# Prr7 – Proline-rich protein 7, Mus musculus [Q3V0I2]

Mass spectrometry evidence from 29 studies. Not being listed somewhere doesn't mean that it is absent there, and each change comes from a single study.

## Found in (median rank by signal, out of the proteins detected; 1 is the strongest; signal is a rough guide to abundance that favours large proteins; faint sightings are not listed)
- cerebral cortex  rank 2600 of 7100 (4 studies, 1300 to 5800)
- hippocampus  rank 2500 of 5900 (10 studies, middle half 2400 to 3200)
- brain  rank 3700 of 6900 (11 studies, middle half 3000 to 4300)
- hippocampal neurons  rank 4700 of 8000 (1 study)
- thalamus  rank 5100 of 8800 (1 study)

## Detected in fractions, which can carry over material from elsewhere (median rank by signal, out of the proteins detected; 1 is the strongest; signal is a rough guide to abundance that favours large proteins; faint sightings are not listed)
- hippocampus, synaptosomes  rank 1300 of 5000 (1 study)

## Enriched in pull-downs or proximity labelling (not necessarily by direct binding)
- streptavidin pull-downs of biotinylated proteins from mouse cortical neurons | PSD95 turboID vs cytosolic turboID | 34x (n=2)
- biotinylated proteins captured from hippocampal CA1 pyramidal neurons of mice | PSD95 intrabody-TurboID vs control TurboID, wild-type mice, 1 month | 16x (n=4)
- biotinylated proteins captured from hippocampal CA1 pyramidal neurons of mice | PSD95 intrabody-TurboID vs control TurboID, AppNL-G-F mice, 1 month | 13x (n=4)
- biotinylated proteins captured from hippocampal CA1 pyramidal neurons of mice | PSD95 intrabody-TurboID vs control TurboID, wild-type mice, 6 months | 10x (n=4)
- biotinylated proteins captured from hippocampal CA1 pyramidal neurons of mice | PSD95 intrabody-TurboID vs control TurboID, AppNL-G-F mice, 6 months | 14x (n=4); this study has 3 more such comparisons
- anti-FLAG pull-downs from hippocampus of P150 mice | PSD95-FLAG pull-down vs no-FLAG control | quantified only in P150 hippocampus WT (n=3)
- streptavidin pull-downs from somatosensory cortex of Sim1-Cre mice (layer 5 PT neurons) | PSD-targeted TurboID vs no TurboID | quantified only in Sim1 PSD (n=2)

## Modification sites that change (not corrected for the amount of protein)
- S185 phosphorylation (Q3V0I2): hippocampus of adult male C57BL/6N mice | pilocarpine-induced status epilepticus vs mock treatment, both 4 h after, diazepam given to both | 1.4x lower (n=4)
- S185 phosphorylation (Q3V0I2): hippocampus of adult male C57BL/6N mice | pilocarpine-induced status epilepticus vs mock treatment, both 24 h after, diazepam given to both | 1.5x lower (n=4)